== Compounds released into the culture medium by Calothrix sp. PCC 6303 ==

Calothrix sp. PCC 6303 is a filamentous, heterocyst-forming cyanobacterium. After growth in shaking flasks, the cells were removed by centrifugation, and the cell-free supernatant was concentrated by solid-phase extraction. The extract was analysed by LC-MS/MS, and compounds were named by library matching of their fragment spectra.

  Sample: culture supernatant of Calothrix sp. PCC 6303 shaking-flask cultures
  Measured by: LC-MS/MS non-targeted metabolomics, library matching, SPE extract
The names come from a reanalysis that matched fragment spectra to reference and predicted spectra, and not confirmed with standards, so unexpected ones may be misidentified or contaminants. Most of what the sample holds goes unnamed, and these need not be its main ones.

  5'-Methylthioinosine
  Dihydroactinidiolide
  Loliolide
  Lumichrome
  N,N'-Diacetylputrescine
  N-Acetylglucosamine

Loliolide and dihydroactinidiolide are both carotenoid breakdown products, which fits release from pigment-rich cells. 5'-Methylthioinosine relates to the salvage of methylthioadenosine, and N,N'-diacetylputrescine is an acetylated polyamine. Because this is spent medium, the list reflects compounds that were excreted or leaked from cells, not the contents of the cells.